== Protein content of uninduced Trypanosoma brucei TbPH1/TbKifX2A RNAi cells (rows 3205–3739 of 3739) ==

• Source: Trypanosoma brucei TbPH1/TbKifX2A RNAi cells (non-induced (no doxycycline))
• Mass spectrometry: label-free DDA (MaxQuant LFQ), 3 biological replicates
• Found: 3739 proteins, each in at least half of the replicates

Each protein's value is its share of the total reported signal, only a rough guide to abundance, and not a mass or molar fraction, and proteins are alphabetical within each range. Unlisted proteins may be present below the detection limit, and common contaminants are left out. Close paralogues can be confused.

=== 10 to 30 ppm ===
• DHSp, Deoxyhypusine synthase regulatory subunit
• Tb05.5K5.20, hypothetical protein, conserved
• Tb11.02.5050b, protein kinase, putative
• Tb11.02.5070b, hypothetical protein, conserved
• Tb11.02.5410b, ubiquitin activating enzyme, putative
• Tb11.02.5430b, Uncharacterized protein
• Tb11.v5.0403, BarP protein, putative
• Tb11.v5.0489, retrotransposon hot spot (RHS) protein, putative
• Tb11.v5.0600, HIT zinc finger, putative
• Tb11.v5.0720, hypothetical protein, conserved
• Tb11.v5.0897, hypothetical protein, conserved
• Tb927.1.1630, transcription elongation factor 1 homolog
• Tb927.1.1930, phosphatidylinositol 3-kinase, putative
• Tb927.1.2730, conserved protein, unknown function
• Tb927.1.3450, Uncharacterized protein
• Tb927.1.4760, Vacuolar sorting protein 39 domain 1/Vacuolar sorting protein 39 domain 2, putative
• Tb927.1.5030, Flagellum attachment zone protein 37
• Tb927.1.540, DNA-directed RNA polymerase III, putative
• Tb927.1.560, WD domain, G-beta repeat, putative
• Tb927.1.690, Uncharacterized protein
• Tb927.1.740, phosphatidylinositol-4-phosphate 5-kinase related
• Tb927.10.10310, hypothetical protein, conserved
• Tb927.10.10350, STE/STE11 serine/threonine-protein kinase, putative
• Tb927.10.10700, splicing factor Prp31
• Tb927.10.10740, hypothetical protein, conserved
• Tb927.10.11050, LSU ribosomal protein, mitochondrial, putative
• Tb927.10.11120, hypothetical protein, conserved
• Tb927.10.11170, hypothetical protein, conserved
• Tb927.10.11180, Ubiquitin-like modifier-activating enzyme ATG7, putative
• Tb927.10.11330, EF-hand domain pair, putative
• Tb927.10.11340, hypothetical protein, conserved
• Tb927.10.1140, epsilon tubulin
• Tb927.10.11600, hypothetical protein, conserved
• Tb927.10.11780, hypothetical protein, conserved
• Tb927.10.11810, hypothetical protein, conserved
• Tb927.10.12420, predicted S. cerevisiae Got1 homologue
• Tb927.10.12620, Protein of unknown function (DUF3648), putative
• Tb927.10.12720
• Tb927.10.12970, AN1-like zinc finger, putative
• Tb927.10.1310, Domain of unknown function (DUF4042), putative
• Tb927.10.1320, hypothetical protein, conserved
• Tb927.10.13230, hypothetical protein, conserved
• Tb927.10.13880, hypothetical protein, conserved
• Tb927.10.13990, Pentatricopeptide repeat protein (PPR), putative
• Tb927.10.14220, hypothetical protein, conserved
• Tb927.10.14280, mitochondrial carrier protein
• Tb927.10.14300, MEKK-related kinase 1, putative
• Tb927.10.14480, hypothetical protein, conserved
• Tb927.10.14560, TPR repeat, putative
• Tb927.10.14650, hypothetical protein, conserved
• Tb927.10.14760, clathrin light chain, putative
• Tb927.10.15210, nuclear cap binding complex subunit CBP30
• Tb927.10.15390, Flagellum attachment zone protein 7
• Tb927.10.15420, NADH dehydrogenase
• Tb927.10.15650, Mitoribosomal SSU assembly factor 11
• Tb927.10.1950, leucine-rich repeat protein (LRRP), putative
• Tb927.10.2230, NADPH:adrenodoxin oxidoreductase, mitochondrial, putative
• Tb927.10.2260, Ubiquitin family, putative
• Tb927.10.2300, hypothetical protein, conserved
• Tb927.10.2440, Metacaspase-4
• Tb927.10.2650, hypothetical protein, conserved
• Tb927.10.2750, deoxyhypusine synthase
• Tb927.10.3010, hook complex protein, conserved
• Tb927.10.3100, glycerol-3-phosphate acyltransferase, putative
• Tb927.10.330, hypothetical protein, conserved
• Tb927.10.3310, Component of motile flagella 76b
• Tb927.10.3430, hypothetical protein, conserved
• Tb927.10.360, hypothetical protein, conserved
• Tb927.10.4070, hypothetical protein, conserved
• Tb927.10.4500, cap guanine-N7 methyltransferase
• Tb927.10.4520, 6-phosphofructo-2-kinase/fructose-2,6-bisphosphatas, putative
• Tb927.10.4550, hypothetical protein, conserved
• Tb927.10.4700, dolicholphosphate-mannose synthase, putative
• Tb927.10.4820, hypothetical protein, conserved
• Tb927.10.4950, U2 small nuclear ribonucleoprotein 16.5K
• Tb927.10.5280, pre-mRNA splicing factor ATP-dependent RNA helicase, putative
• Tb927.10.5870, Flagellum attachment zone protein 25
• Tb927.10.6120, Peptidase M76 family, putative
• Tb927.10.6160, Sec34-like family, putative
• Tb927.10.6170, hypothetical protein, conserved
• Tb927.10.6230, MORN repeat containing protein
• Tb927.10.6240, ras-like small GTPase, putative
• Tb927.10.6690, protein tyrosine phosphatase 1
• Tb927.10.6850, Mitochondrial ribosomal protein S18, putative
• Tb927.10.6980, caltractin, putative
• Tb927.10.700, hypothetical protein, conserved
• Tb927.10.7010, hypothetical protein, conserved
• Tb927.10.7030, hypothetical protein, conserved
• Tb927.10.720, Flagellum attachment zone protein 24
• Tb927.10.7200, TPR repeat, putative
• Tb927.10.7380, LSU ribosomal protein, mitochondrial, putative
• Tb927.10.740, structural maintenance of chromosome 4, putative
• Tb927.10.7470, RNA-binding protein, putative
• Tb927.10.7490, cullin 2, putative
• Tb927.10.7510, chromatin binding protein, putative
• Tb927.10.7870, hypothetical protein, conserved
• Tb927.10.7985, hypothetical protein
• Tb927.10.810, Pentatricopeptide repeat protein (PPR), putative
• Tb927.10.8140, EVE domain containing protein, putative
• Tb927.10.8420, Phosphatidylinositol 3-kinase tor1
• Tb927.10.8580, ADP-ribosylation factor-like protein 3b, putative
• Tb927.10.8620, hypothetical protein, conserved
• Tb927.10.880, thymidine kinase
• Tb927.10.8960, hypothetical protein, conserved
• Tb927.10.9000, Mitochondrial processome subunit 2
• Tb927.10.9560, oxidoreductase, putative
• Tb927.10.970, Tetratricopeptide repeat, putative
• Tb927.10.9770, gamma-tubulin complex component 2
• Tb927.11.10320, TatD related DNase, putative
• Tb927.11.10470, hypothetical protein, conserved
• Tb927.11.10590, Glutathione S-transferase, C-terminal domain containing protein, putative
• Tb927.11.10700, glucosidase II beta subunit-like protein, putative
• Tb927.11.10900, Component of motile flagella 9
• Tb927.11.11100, glucosamine 6-phosphate N-acetyltransferase
• Tb927.11.11160, Low-affinity phosphate transporter PHO91 (fragment)
• Tb927.11.11260, hypothetical protein, conserved
• Tb927.11.11280, hypothetical protein, conserved
• Tb927.11.11310, hypothetical protein, conserved
• Tb927.11.11390, 2OG-Fe(II) oxygenase superfamily, putative
• Tb927.11.11490, 2,3-bisphosphoglycerate-independent phosphoglycerate mutase-like protein, putative
• Tb927.11.11860, leucine-rich repeat protein (LRRP), putative
• Tb927.11.12490, hypothetical protein, conserved
• Tb927.11.12560, hypothetical protein
• Tb927.11.12590, Der1-like family, putative
• Tb927.11.12670, Methyltransferase TYW3, putative
• Tb927.11.12770, ubiquitin ligase, putative
• Tb927.11.12870, hypothetical protein, conserved
• Tb927.11.12910, prefoldin subunit, putative
• Tb927.11.13060, translation-associated element 2, putative
• Tb927.11.13310, hypothetical protein, conserved
• Tb927.11.13540, hypothetical protein, conserved
• Tb927.11.13900, Centrin-5
• Tb927.11.1400, hypothetical protein, conserved
• Tb927.11.14270, STE group serine/threonine-protein kinase, putative
• Tb927.11.14450, hypothetical protein, conserved
• Tb927.11.14570, LicD family, putative
• Tb927.11.14890, DNA polymerase alpha/epsilon subunit B, putative
• Tb927.11.15010, Serine/threonine-protein kinase NEK21, putative
• Tb927.11.15210, TLR4 regulator and MIR-interacting MSAP, putative
• Tb927.11.15290, eRF1 methyltransferase catalytic subunit, putative
• Tb927.11.15460, ATP-dependent DEAD/H RNA helicase, putative
• Tb927.11.15580, TFIIF-like transcription factor subunit 2
• Tb927.11.15730, cyclic nucleotide-binding domain containing protein, putative
• Tb927.11.15870, hypothetical protein, conserved
• Tb927.11.15970, Guanine nucleotide exchange factor in Golgi transport N-terminal/Sec7 domain containing protein, putative
• Tb927.11.16040, prefoldin subunit, putative
• Tb927.11.16100, ubiquitin carboxyl-terminal hydrolase, putative
• Tb927.11.16230, hypothetical protein, conserved
• Tb927.11.1630, LSU ribosomal protein, mitochondrial, putative
• Tb927.11.16320, hypothetical protein, conserved
• Tb927.11.16490, Methyltransferase-associated protein
• Tb927.11.16540, Roadblock/LC7 domain containing protein, putative
• Tb927.11.1720, hypothetical protein, conserved
• Tb927.11.1730, hypothetical protein
• Tb927.11.1770, hypothetical protein, conserved
• Tb927.11.1930, ubiquitin carboxyl-terminal hydrolase, putative
• Tb927.11.2010, hypothetical protein, conserved
• Tb927.11.210, hypothetical protein, conserved
• Tb927.11.2440, Tubulin cofactor C domain-containing protein 1
• Tb927.11.2660, Golgi reassembly stacking protein (GRASP homologue), putative
• Tb927.11.270, mitochondrial carrier protein
• Tb927.11.2800, hypothetical protein, conserved
• Tb927.11.3100, Present in the outer mitochondrial membrane proteome 13
• Tb927.11.3110, hypothetical protein, conserved
• Tb927.11.3190, hypothetical protein, conserved
• Tb927.11.3400, Flagellum attachment zone protein 41
• Tb927.11.360, ATP-binding protein, putative
• Tb927.11.3850, AMP deaminase, putative
• Tb927.11.3920, hypothetical protein, conserved
• Tb927.11.3940, hypothetical protein, conserved
• Tb927.11.400, Protein of unknown function (DUF1308), putative
• Tb927.11.480, small GTP-binding protein domain containing protein, putative
• Tb927.11.4970, Chromatin assembly factor 1 subunit C
• Tb927.11.5040, leucine-rich repeat protein (LRRP), putative
• Tb927.11.5170, ubiquitin activating enzyme, putative
• Tb927.11.5590, Anaphase-promoting complex-associated protein AP1
• Tb927.11.5640, hypothetical protein, conserved
• Tb927.11.5760, hypothetical protein, conserved
• Tb927.11.590, hypothetical protein, conserved
• Tb927.11.6100, hypothetical protein, conserved
• Tb927.11.6190, hypothetical protein, conserved
• Tb927.11.620, Regulatory-associated protein of TOR1
• Tb927.11.6490, hypothetical protein, conserved
• Tb927.11.6620, Nucleolar protein 47
• Tb927.11.6670, hypothetical protein, conserved
• Tb927.11.6840, hypothetical protein, conserved
• Tb927.11.6850, Optic atrophy 3 protein (OPA3), putative
• Tb927.11.6920, hypothetical protein, conserved
• Tb927.11.7180, MORN repeat, putative
• Tb927.11.7213, Endoplasmic Reticulum-Golgi Intermediate Compartment (ERGIC)/Endoplasmic reticulum vesicle transporter, putative
• Tb927.11.7214, Mitoribosomal SSU assembly factor 13
• Tb927.11.7790, Mitochondrial ribosomal protein S16
• Tb927.11.8220, aurora B kinase
• Tb927.11.8300, hypothetical protein, conserved
• Tb927.11.8430, hypothetical protein, conserved
• Tb927.11.8440, haloacid dehalogenase-like hydrolase, putative
• Tb927.11.8700, hypothetical protein, conserved
• Tb927.11.8790, target SNARE, putative
• Tb927.11.8860, CEP76 C2 domain containing protein, putative
• Tb927.11.8930, D123, putative
• Tb927.11.8980, Elongation factor G 2, mitochondrial, putative
• Tb927.11.9170, DNA topoisomerase III, putative
• Tb927.11.9360, prenyltransferase, putative
• Tb927.11.940
• Tb927.11.9480, tubulin binding cofactor c, putative
• Tb927.11.9600, hypothetical protein, conserved
• Tb927.11.9830, LSU ribosomal protein, mitochondrial, putative
• Tb927.2.1800, DNA polymerase delta catalytic subunit, putative
• Tb927.2.1890, E2-like ubiquitin-conjugation enzyme
• Tb927.2.2180, ribosomal RNA processing protein 41B
• Tb927.2.2240, exportin-T, putative
• Tb927.2.2590, hypothetical protein, conserved
• Tb927.2.2880, TPR repeat/Tetratricopeptide repeat, putative
• Tb927.2.2940, MICOS complex subunit 32
• Tb927.2.2990, hypothetical protein, conserved
• Tb927.2.4000, hypothetical protein, conserved
• Tb927.2.4390, double-strand break repair protein MRE11
• Tb927.2.4510, cdc2-related kinase 9
• Tb927.2.5070, hypothetical protein, conserved
• Tb927.2.5140, hypothetical protein, conserved
• Tb927.2.5180, aldo-keto reductase, putative
• Tb927.2.5260, hypothetical protein, conserved
• Tb927.3.1130, DNA polymerase delta subunit 2, putative
• Tb927.3.1190, hypothetical protein, conserved
• Tb927.3.1340, Nuclear cap-binding protein subunit 66
• Tb927.3.1400, Alpha-tubulin N-acetyltransferase
• Tb927.3.1570, Lapatinib-binding protein kinase 3
• Tb927.3.1620, ER-golgi trafficking TRAPP I complex 85 kDa subunit, putative
• Tb927.3.1780, U6 snRNA-associated Sm-like protein LSm8p
• Tb927.3.1800, hypothetical protein, conserved
• Tb927.3.1890, cytochrome c oxidase assembly protein, putative
• Tb927.3.1910, Histone RNA hairpin-binding protein RNA-binding domain containing protein, putative
• Tb927.3.2130, RNA pseudouridylate synthase, putative
• Tb927.3.2330, kinetoplastid kinetochore protein 17
• Tb927.3.2350, hypothetical protein, conserved
• Tb927.3.2410, Peroxisome biogenesis factor 10
• Tb927.3.2660, TatD related DNase, putative
• Tb927.3.2930, RNA-binding protein RBP6, putative
• Tb927.3.3110, Condensin complex subunit 3, putative
• Tb927.3.3150, hypothetical protein, conserved
• Tb927.3.4120, hypothetical protein, conserved
• Tb927.3.4140, hypothetical protein, conserved
• Tb927.3.4410, pre-RNA processing PIH1/Nop17, putative
• Tb927.3.4560, 5-AMP-activated protein kinase catalytic subunit alpha, putative
• Tb927.3.4710, Flagellum attachment zone protein 23
• Tb927.3.4720, dynamin-1-like protein
• Tb927.3.4780, NAD-dependent glycerol-3-phosphate dehydrogenase N-terminus, putative
• Tb927.3.5410, hypothetical protein, conserved
• Tb927.3.760, hypothetical protein, conserved
• Tb927.3.790, zinc finger CCCH domain-containing protein 6, putative
• Tb927.3.880, Ankyrin repeats (3 copies), putative
• Tb927.4.1590, Present in the outer mitochondrial membrane proteome 28
• Tb927.4.1760, Cardiolipin-dependent protein 17kDa
• Tb927.4.2130, hypothetical protein, conserved
• Tb927.4.2265, hypothetical protein
• Tb927.4.2640, hypothetical protein, conserved
• Tb927.4.2650, Regulator of chromosome condensation (RCC1) repeat, putative
• Tb927.4.2760, Protein of unknown function (DUF3808), putative
• Tb927.4.2910, hypothetical protein, conserved
• Tb927.4.3130, Component of motile flagella 18
• Tb927.4.3150, KKT-interacting protein 10
• Tb927.4.3330, EF-hand domain pair, putative
• Tb927.4.3540, hypothetical protein, conserved
• Tb927.4.3900, hypothetical protein, conserved
• Tb927.4.4110, hypothetical protein, conserved
• Tb927.4.4300, NADH dehydrogenase (ubiquinone) 1 beta subcomplex subunit, putative
• Tb927.4.4560, hypothetical protein, conserved
• Tb927.4.4570, hypothetical protein, conserved
• Tb927.4.4610, Mitoribosomal LSU assembly factor 15
• Tb927.4.4750, hypothetical protein, conserved
• Tb927.4.4880, RING-variant domain containing protein, putative
• Tb927.4.730, Peptidase family C78, putative
• Tb927.4.770, ubiquitin-protein ligase, putative
• Tb927.4.790, hypothetical protein, conserved
• Tb927.4.850, hypothetical protein, conserved
• Tb927.5.1200, exosome complex component CSL4
• Tb927.5.1580, zinc finger CCCH domain containing protein 13
• Tb927.5.1770, RNA pseudouridylate synthase, putative
• Tb927.5.2060, Cell division cycle 5-like protein
• Tb927.5.2070, Mitoribosomal LSU assembly factor 8
• Tb927.5.2500, hypothetical protein, conserved
• Tb927.5.2540, Organic solute transport protein 1, putative
• Tb927.5.2880, chaperone protein DnaJ, putative
• Tb927.5.3000, Thiopurine S-methyltransferase (TPMT), putative
• Tb927.5.3200, hypothetical protein, conserved
• Tb927.5.3460, Flagellum attachment zone protein 16
• Tb927.5.3550, hypothetical protein, conserved
• Tb927.5.3600, ATP-dependent DEAD/H RNA helicase, putative
• Tb927.5.3940, helicase, putative
• Tb927.5.4060, Nicastrin, putative
• Tb927.5.4090, FGR1 oncogene partner-like protein
• Tb927.5.770, Mitoribosomal SSU assembly factor 8
• Tb927.5.920, rhodanese-like domain containing protein, putative
• Tb927.5.990, hypothetical protein, conserved
• Tb927.6.1140, dolichyl-P-Man:GDP-Man5GlcNAc2-PP-dolichyl alpha-1,2-mannosyltransferase, putative
• Tb927.6.1410, NADH dehydrogenase (ubiquinone) 1 alpha subcomplex subunit, putative
• Tb927.6.1440, LSU ribosomal protein, mitochondrial, putative
• Tb927.6.1560, hypothetical protein, conserved
• Tb927.6.1590, conserved protein
• Tb927.6.2000, spliceosome-associated protein, putative
• Tb927.6.2190, hypothetical protein, conserved
• Tb927.6.2520, hypothetical protein, conserved
• Tb927.6.3030, hypothetical protein, conserved
• Tb927.6.3280, cyclosome subunit 1, putative
• Tb927.6.3330, hypothetical protein, conserved
• Tb927.6.3510, tRNA modification enzyme, putative
• Tb927.6.3600, Mitoribosomal LSU assembly factor 24
• Tb927.6.3720, hypothetical protein, conserved
• Tb927.6.3790, valosin-containing protein homolog, putative
• Tb927.6.3820, hypothetical protein, conserved
• Tb927.6.4080, ribosomal protein, putative
• Tb927.6.4230, hypothetical protein, conserved
• Tb927.6.4470, Inactive S-adenosylmethionine decarboxylase prozyme
• Tb927.6.4600, pre-mRNA splicing factor ATP-dependent RNA helicase, putative
• Tb927.6.5110, damage-specific DNA binding protein, putative
• Tb927.6.5140, ribosomal P protein AGP2beta-1, putative
• Tb927.6.570, conserved protein
• Tb927.7.1220, hypothetical protein, conserved
• Tb927.7.1400, Tripartite Attachment Complex Protein 60
• Tb927.7.1510, pseudouridylate synthase I, putative
• Tb927.7.1550
• Tb927.7.1580, Vps52 / Sac2 family, putative
• Tb927.7.1620, Cleavage factor I 25 kDa subunit, putative
• Tb927.7.1650, hypothetical protein, conserved
• Tb927.7.2080, cap guanylyltransferase-methyltransferase 1
• Tb927.7.2220, hypothetical protein, conserved
• Tb927.7.2730, leucine-rich repeat protein (LRRP), putative
• Tb927.7.2810, hypothetical protein, conserved
• Tb927.7.3140, hypothetical protein, conserved
• Tb927.7.3270, hypothetical protein, conserved
• Tb927.7.3960, Mitochondrial ribosomal protein L16
• Tb927.7.3970, hypothetical protein, conserved
• Tb927.7.4370, Spef1-associated factor 1
• Tb927.7.460, protein farnesyltransferase beta subunit
• Tb927.7.4740, hypothetical protein, conserved
• Tb927.7.4780, conserved hypothetical protein, putative
• Tb927.7.4810, HD domain containing protein, putative
• Tb927.7.4840, hypothetical protein, conserved
• Tb927.7.4980, Present in the outer mitochondrial membrane proteome 35
• Tb927.7.5300, C2 domain/Ankyrin repeats (3 copies), putative
• Tb927.7.5330, hypothetical protein, conserved
• Tb927.7.5520, peptidyl-tRNA hydrolase, putative
• Tb927.7.5850, hypothetical protein, conserved
• Tb927.7.630, hypothetical protein, conserved
• Tb927.7.6310, polo-like protein kinase
• Tb927.7.6450, tRNA-dihydrouridine synthase 3, putative
• Tb927.7.7280, RNA-binding protein, putative
• Tb927.7.7380, u6 snrna-associated sm-like protein lsm3
• Tb927.7.800, RNA editing mediator complex protein 3
• Tb927.8.1030, chaperone protein DnaJ, putative
• Tb927.8.1120, hypothetical protein, conserved
• Tb927.8.1240, electron transfer flavoprotein-ubiquinone oxidoreductase, putative
• Tb927.8.1290, SUMO-interacting motif-containing protein
• Tb927.8.1300, hypothetical protein, conserved
• Tb927.8.1910, metallo-peptidase, Clan MH, Family M18
• Tb927.8.1940, endosomal integral membrane protein, putative
• Tb927.8.2040, Domain of unknown function (DUF1767), putative
• Tb927.8.2130, cyclic nucleotide-binding domain containing protein, putative
• Tb927.8.2590, Basal body protein
• Tb927.8.2850, Poly(A)-specific ribonuclease PARN-1
• Tb927.8.2910, ER degradation-enhancing alpha-mannosidase-like protein 1, putative
• Tb927.8.3050, Chitobiase/beta-hexosaminidase C-terminal domain containing protein, putative
• Tb927.8.3280, Beta-lactamase superfamily domain containing protein, putative
• Tb927.8.3320, Mitochondrial ATP synthase subunit, putative
• Tb927.8.3540, Trans-sialidase
• Tb927.8.3580, mitochondrial chaperone BCS1, putative
• Tb927.8.3960, hypothetical protein, conserved
• Tb927.8.4140, Anaphase-promoting complex-associated protein AP3
• Tb927.8.4160, hypothetical protein, conserved
• Tb927.8.4170, RNA-binding protein, putative
• Tb927.8.4480, hypothetical protein, conserved
• Tb927.8.4920, hypothetical protein, conserved
• Tb927.8.5020, hypothetical protein, conserved
• Tb927.8.5110, hypothetical protein, conserved
• Tb927.8.5220, hypothetical protein, conserved
• Tb927.8.5580, N-terminal region of Chorein, a TM vesicle-mediated sorter/Integral peroxisomal membrane peroxin, putative
• Tb927.8.5710, recombination initiation protein NBS1, putative
• Tb927.8.5740, proteasome 26S non-ATPase subunit 9, putative
• Tb927.8.5770, Elongator-like Protein 3a
• Tb927.8.5820, Las1-like, putative
• Tb927.8.5970, Cullin 5, putative
• Tb927.8.6000, fatty acid desaturase, putative
• Tb927.8.6020, hypothetical protein, conserved
• Tb927.8.6050, hypothetical protein, conserved
• Tb927.8.6070, Trypanosome basal body component protein
• Tb927.8.6140, Galactose oxidase, central domain/Kelch motif containing protein, putative
• Tb927.8.6220, Phosphorylated CTD interacting factor 1 WW domain containing protein, putative
• Tb927.8.6370, Flagellar pocket collar protein 4
• Tb927.8.6380, hypothetical protein, conserved
• Tb927.8.6600, Glutathione S-transferase, C-terminal domain containing protein, putative
• Tb927.8.6810, STE/STE11 serine/threonine-protein kinase, putative
• Tb927.8.6830, kinesin, putative
• Tb927.8.6850, Zinc finger, C3HC4 type (RING finger)/EF-hand domain pair, putative
• Tb927.8.6860, High-temperature-induced dauer-formation protein, putative
• Tb927.8.6870, hypothetical protein, conserved
• Tb927.8.7090, Component of IIS longevity pathway SMK-1, putative
• Tb927.8.710, RNA-binding protein, putative
• Tb927.8.7380, dihydrolipoamide dehydrogenase, point mutation
• Tb927.8.8050, Nucleoporin NUP75
• Tb927.8.8160, SUMO-interacting motif-containing protein
• Tb927.8.8240, amino acid transporter, putative
• Tb927.8.860, hypothetical protein, conserved
• Tb927.9.11640, hypothetical protein, conserved
• Tb927.9.11870, zinc finger protein, putative
• Tb927.9.12040, cap-specific 2-O-methyltransferase
• Tb927.9.12710, hypothetical protein, conserved
• Tb927.9.12800, hypothetical protein, conserved
• Tb927.9.13100, ankyrin repeat protein, putative
• Tb927.9.13540, hypothetical protein, conserved
• Tb927.9.1400, kynurenine 3-monooxygenase, putative
• Tb927.9.14050, Mitoribosomal LSU assembly factor 18
• Tb927.9.14290, Cytokinesis initiation factor 2
• Tb927.9.14470, ubiquitin carboxyl-terminal hydrolase, putative
• Tb927.9.15040, DTW domain containing protein, putative
• Tb927.9.15260, ubx domain containing protein, putative
• Tb927.9.1680, Lys-63-specific deubiquitinase BRCC36, putative
• Tb927.9.1720, peroxisomal membrane protein 4, putative
• Tb927.9.2060, ADP-ribosylation factor family, putative
• Tb927.9.2260, PQ loop repeat, putative
• Tb927.9.2550, Domain of unknown function (DUF4457), putative
• Tb927.9.2620, Mitoribosomal SSU assembly factor 6
• Tb927.9.2940, hypothetical protein, conserved
• Tb927.9.3390, Calmodulin-binding, putative
• Tb927.9.3480, U5Cwc21 small nuclear ribonucleoprotein
• Tb927.9.3540, hypothetical protein, conserved
• Tb927.9.3580, hypothetical protein, conserved
• Tb927.9.3870, hypothetical protein, conserved
• Tb927.9.4900, condensin subunit 1, putative
• Tb927.9.4910, 3-phosphoinositide-dependent protein kinase 1, putative
• Tb927.9.5240, mismatch repair protein MSH3, putative
• Tb927.9.5260, ERAD-associated E3 ubiquitin-protein ligase HRD1, putative
• Tb927.9.5380, Rab-GTPase-TBC domain containing protein, putative
• Tb927.9.5490, cation transporter, putative
• Tb927.9.5880, pre-mRNA splicing factor, putative
• Tb927.9.6010, DNA repair protein Rad9, putative
• Tb927.9.7230, ADP-ribosylation factor-like protein, putative
• Tb927.9.8550, Domain of unknown function (DUF947), putative
• Tb927.9.9120, tRNA (guanine-N(7)-)-methyltransferase, putative
• VTC1, Vacuolar transporter chaperone complex subunit 1

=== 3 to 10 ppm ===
• REL2, RNA-editing ligase 2, mitochondrial
• Tb927.1.1150, zeta tubulin
• Tb927.10.11130, SET domain containing protein, putative
• Tb927.10.11230, Ras-induced vulval development antagonist, putative
• Tb927.10.11360, Flagellum attachment zone protein 33
• Tb927.10.1160, NADH dehydrogenase (ubiquinone) 1 beta subcomplex subunit, putative
• Tb927.10.13470, PA26 p53-induced protein (sestrin), putative
• Tb927.10.2030, Pentatricopeptide repeat protein (PPR), putative
• Tb927.10.2680, pyridine nucleotide-disulphide oxidoreductase, putative
• Tb927.10.370, calcineurin B subunit, putative
• Tb927.10.5900, hypothetical protein, conserved
• Tb927.10.5910, Basal body protein
• Tb927.10.7130, hypothetical protein, conserved
• Tb927.11.1030, kinetoplastid kinetochore protein 7
• Tb927.11.10350, hypothetical protein, conserved
• Tb927.11.11340, gamma-tubulin complex component 3
• Tb927.11.11610, Cactus-binding C-terminus of cactin protein, putative
• Tb927.11.11790, R3H domain containing protein, putative
• Tb927.11.12050, hypothetical protein, conserved
• Tb927.11.12320, hypothetical protein, conserved
• Tb927.11.12420, kinetoplastid kinetochore protein 19
• Tb927.11.12970, hypothetical protein, conserved
• Tb927.11.13150, UEV domain/Zinc finger, C3HC4 type (RING finger), putative
• Tb927.11.1360, zinc-finger of a C2HC-type, putative
• Tb927.11.13600, DnaJ domain containing protein, putative
• Tb927.11.13820, hypothetical protein, conserved
• Tb927.11.14440, Pentatricopeptide repeat protein (PPR), putative
• Tb927.11.14770, hypothetical protein, conserved
• Tb927.11.1550, XRN 5-3 exonuclease N-terminus, putative
• Tb927.11.16330, hypothetical protein, conserved
• Tb927.11.16470, SUMO-interacting motif-containing protein
• Tb927.11.16530, hypothetical protein, conserved
• Tb927.11.16930, ABC transporter of the mitochondrion, putative
• Tb927.11.2490, Unc104-like kinesin, putative
• Tb927.11.2890, hypothetical protein, conserved
• Tb927.11.2920, glycerolphosphate mutase, putative
• Tb927.11.2970, hypothetical protein, conserved
• Tb927.11.3150, conserved protein
• Tb927.11.4030, hypothetical protein, conserved
• Tb927.11.4490, long-chain-fatty-acid-CoA ligase, putative
• Tb927.11.6340, PUB domain containing protein, putative
• Tb927.11.6410, regulator of nonsense transcripts 2
• Tb927.11.8350, katanin p60 ATPase containing subunit A, putative
• Tb927.11.840, sodium/hydrogen exchanger, putative
• Tb927.11.8750, hypothetical protein, conserved
• Tb927.11.9900, phytoene synthase, putative
• Tb927.2.2120, Serine/threonine-protein kinase NEK22, putative
• Tb927.2.2370, Vps51/Vps67, putative
• Tb927.2.3400, hypothetical protein, conserved
• Tb927.2.4160, hypothetical protein, conserved
• Tb927.2.4200, CMGC/CLK family protein kinase, putative
• Tb927.3.1580, hypothetical protein, conserved
• Tb927.3.1700, diacylglycerol acyltransferase, putative
• Tb927.3.3740, Zinc-finger double-stranded RNA-binding, putative
• Tb927.3.4800, hypothetical protein, conserved
• Tb927.3.5040, hypothetical protein, conserved
• Tb927.4.310, SPRY domain/HECT-domain (ubiquitin-transferase), putative
• Tb927.4.3690, Mitochondrial SSU ribosomal protein, putative
• Tb927.4.5120, hypothetical protein, conserved
• Tb927.5.2050, Putative methyltransferase, putative
• Tb927.5.3520, queuine tRNA-ribosyltransferase, putative
• Tb927.6.3420, Mitoribosomal LSU assembly factor 9
• Tb927.6.4260, hypothetical protein, conserved
• Tb927.6.4550, hypothetical protein, conserved
• Tb927.6.610, kinetoplast ribosomal PPR-repeat containing protein 18
• Tb927.6.750, kinetoplastid-specific phospho-protein phosphatase, putative
• Tb927.6.820, Pumilio homology domain family member 4
• Tb927.7.1210, regulator of chromosome condensation, putative
• Tb927.7.1370, spliced leader RNA PSE-promoter transcription factor, putative
• Tb927.7.2350, hypothetical protein, conserved
• Tb927.7.3950, RNA-editing 3 terminal uridylyl transferase 1
• Tb927.7.4360, hypothetical protein, conserved
• Tb927.7.4750, hypothetical protein, conserved
• Tb927.7.5190, hypothetical protein, conserved
• Tb927.7.7180, leucine-rich repeat protein 1 (LRRP1), putative
• Tb927.8.1580, hypothetical protein, conserved
• Tb927.8.2810, 5-3 exoribonuclease C
• Tb927.8.4560, hypothetical protein, conserved
• Tb927.8.4880, DNA polymerase alpha catalytic subunit
• Tb927.8.590, carnitine O-palmitoyltransferase, putative
• Tb927.8.6290, hypothetical protein, conserved
• Tb927.8.630, lipoyltransferase, putative
• Tb927.8.6620, hypothetical protein, conserved
• Tb927.8.6630, hypothetical protein
• Tb927.8.7460, zinc transporter, putative
• Tb927.9.11900, acyl transferase-like protein
• Tb927.9.13040, hypothetical protein, conserved
• Tb927.9.13060, btb/poz domain containing protein, putative
• Tb927.9.3410, hypothetical protein, conserved
• Tb927.9.3750, hypothetical protein, conserved
• Tb927.9.5000, hypothetical protein, conserved
• Tb927.9.5700, hypothetical protein, conserved
• Tb927.9.9010, SAC3/GANP/Nin1/mts3/eIF-3 p25 family, putative

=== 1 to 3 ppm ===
• Tb927.10.13660, Domain of unknown function DUF21, putative
• Tb927.10.2250, ubiquitin-conjugating enzyme variant Kua homologue, putative
• Tb927.10.9660, Splicing factor CRN, putative